Angptl4, Angiopoietin-related protein 4, Mus musculus

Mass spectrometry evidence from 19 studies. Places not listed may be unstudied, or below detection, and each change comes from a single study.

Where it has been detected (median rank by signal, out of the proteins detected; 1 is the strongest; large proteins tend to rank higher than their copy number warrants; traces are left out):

- urine; #800 of 2000 (1 study)
- lung fibroblasts; #2900 of 7100 (1 study)
- reprogrammed hepatocytes; #2700 of 3800 (1 study)
- hepatocytes; #4300 of 6600 (3 studies, 2500 to 4400)
- liver; #5000 of 8400 (2 studies, 4200 to 5700)
- lung; #4600 of 6600 (1 study)
- visceral adipose tissue; #5300 of 8700 (1 study)
- gonadal white adipocytes; #5100 of 7600 (1 study)
- subcutaneous adipose tissue; #5500 of 8700 (1 study)

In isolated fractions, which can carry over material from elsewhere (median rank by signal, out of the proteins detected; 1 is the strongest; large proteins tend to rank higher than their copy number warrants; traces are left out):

- pancreatic ductal adenocarcinoma cells, integrin adhesion complexes; #48 of 420 (1 study)
- pancreatic cancer cells, culture medium; #540 of 2800 (1 study)
- SCLC cells, extracellular vesicles; #520 of 2300 (1 study)
- gonadal white adipocytes, culture medium; #1600 of 6900 (1 study)

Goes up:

- 24 h starvation vs untreated — cultured Kras-driven mouse cancer cells (PMXS vector control line) — 1.5x (n=3)
- 6-AN/Cys@ZIF-8 (24 h) vs untreated — mouse Hepa1-6 hepatoma cells — 3.3x (n=4)
- Kras G12D induction (doxycycline 24 h) vs uninduced — mouse iKras pancreatic ductal adenocarcinoma cells — 3.1x (n=2)
- CDAHFD vs regular chow — liver of mice — 2.3x (n=6)
- Coasy ASO vs control ASO, both on CDAHFD — liver of mice — 1.8x (n=6)
- CCl4 vs olive oil control — liver of male C57BL/6 mice — 1.7x (n=3)

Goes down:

- trametinib plus nintedanib (3 days) vs untreated — secreted proteins in concentrated culture supernatant of mouse 9091 pancreatic cancer cells — quantified only in 9091 control (n=3)
- medium from Atg7 knockout adipocytes vs medium from wild type adipocytes, both on high-fat diet — medium conditioned for 24 h by gonadal white adipose tissue adipocytes from high-fat-diet-fed mice — 4.6x (n=4)
- NPLC0393 vs no NPLC0393, both with CCl4 — liver of male C57BL/6 mice — 2.2x (n=3)
- 450 mOsm/l medium vs 350 mOsm/l control, both at 37 °C — quiescent primary lung fibroblasts from mice, grown to confluence in culture — 1.3x (n=2)
- 32 °C vs 37 °C, both in 350 mOsm/l medium — quiescent primary lung fibroblasts from mice, grown to confluence in culture — 1.8x (n=2)
- BB94 vs DMSO — conditioned medium of cultured pancreatic cancer cells derived from KPCP mouse tumors — 2.1x (n=3)